## CuAOzeta – Amine oxidase [copper-containing] zeta, peroxisomal, Arabidopsis thaliana [Q8L866]

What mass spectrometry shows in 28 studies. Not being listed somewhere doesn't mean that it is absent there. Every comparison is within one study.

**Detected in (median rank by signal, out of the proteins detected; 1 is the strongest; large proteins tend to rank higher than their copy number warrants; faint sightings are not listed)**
- mature pollen: no. 310 of 3700 (1 study)
- root: no. 1700 of 6600 (5 studies, 1100 to 2100)
- dry seed: no. 1300 of 2800 (1 study)
- whole plant: no. 1900 of 5400 (4 studies, 870 to 2500)
- seedling: no. 2000 of 5200 (10 studies, middle half 1900 to 2700)
- embryo: no. 1300 of 1900 (1 study)
- cell suspension culture: no. 2100 of 4800 (1 study)
- leaf epidermis: no. 1900 of 3700 (1 study)
- seed: no. 3000 of 7800 (1 study)
- leaf: no. 2300 of 4300 (1 study)

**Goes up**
- lincomycin vs untreated, in Col-0 [6-day-old Arabidopsis thaliana Col-0 seedlings]: 1.8x (n=3)
- var1-1 mutant vs wild type, under cold stress at 12 °C [whole Arabidopsis thaliana plants]: 1.9x (n=3)
- light-grown vs dark-grown [Arabidopsis thaliana cell suspension cultures]: 2x (n=4)

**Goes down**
- pNHP2 line vs wild type [leaves of 28-day-old Arabidopsis thaliana plants]: 1.9x (n=3)
- nitrogen starvation vs control with nitrogen [Arabidopsis thaliana Col-0 plants]: 1.7x (n=4)
- nitrogen starvation vs control with nitrogen, in atg5 knockout [Arabidopsis thaliana plants]: 1.7x (n=4)
- nitrogen starvation vs control with nitrogen, in atg7 knockout [Arabidopsis thaliana plants]: 2.1x (n=4)
- nitrogen starvation vs control with nitrogen, in atg8 nine-gene mutant [Arabidopsis thaliana plants]: 1.8x (n=4)

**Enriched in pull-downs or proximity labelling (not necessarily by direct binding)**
- mRACE pull-down of MTF-labelled mitochondria vs wild-type negative control, seedlings [mRACE affinity purifications from seedlings of Arabidopsis thaliana]: 2.4x (n=4)